TCDM_02452 (ER membrane protein complex subunit 1) in Trypanosoma cruzi [V5BW22]

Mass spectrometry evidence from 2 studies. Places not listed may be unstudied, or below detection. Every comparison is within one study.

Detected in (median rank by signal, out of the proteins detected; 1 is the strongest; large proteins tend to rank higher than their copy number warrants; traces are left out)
* cultured cells [#400 of 3400 (2 studies, 280 to 510)]
* cultured cells (Trypanosoma cruzi with Rattus norvegicus) [#920 of 3100 (1 study)]

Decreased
* Trypanosoma cruzi Sylvio X10 metacyclic trypomastigotes purified from culture vs Trypanosoma cruzi Sylvio X10 epimastigotes from axenic culture; metacyclic trypomastigotes vs epimastigotes: 2.5x (n=4)
* Trypanosoma cruzi Sylvio X10 amastigotes purified from infected H9-C2 cardiomyocyte cultures vs Trypanosoma cruzi Sylvio X10 epimastigotes from axenic culture; amastigotes vs epimastigotes: 3.1x (n=4)
* Trypanosoma cruzi Sylvio X10 cell culture-derived trypomastigotes from infected H9-C2 cardiomyocyte cultures vs Trypanosoma cruzi Sylvio X10 epimastigotes from axenic culture; cell-derived trypomastigotes vs epimastigotes: 1.9x (n=4)